**Arabidopsis thaliana At5g09770 (At5g09770)**

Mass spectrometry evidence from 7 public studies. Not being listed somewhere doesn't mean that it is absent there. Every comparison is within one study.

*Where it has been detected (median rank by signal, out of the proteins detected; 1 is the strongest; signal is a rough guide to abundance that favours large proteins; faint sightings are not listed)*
root; rank 1900 of 7100 (2 studies, 830 to 3000)
mature pollen; rank 1900 of 3700 (1 study)
whole plant; rank 3100 of 8500 (2 studies, 2300 to 4000)
leaf; rank 2500 of 4300 (1 study)

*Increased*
Arabidopsis thaliana plants; nitrogen starvation vs control with nitrogen, in atg5 knockout: 1.6-fold (n=4)

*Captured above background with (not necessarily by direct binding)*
streptavidin pull-downs from 7-day-old Arabidopsis thaliana seedlings expressing TurboID-Venus-ROP6 vs streptavidin pull-downs from 7-day-old Arabidopsis thaliana seedlings expressing TurboID-YFP; TurboID-ROP6 pull-down vs TurboID-YFP alone, both mock-treated: 5.8-fold (n=3)
streptavidin pull-downs from 7-day-old Arabidopsis thaliana seedlings expressing TurboID-Venus-ROP6 vs streptavidin pull-downs from 7-day-old Arabidopsis thaliana seedlings expressing TurboID-YFP; TurboID-ROP6 pull-down vs TurboID-YFP alone, both IAA-treated: 5.7-fold (n=3)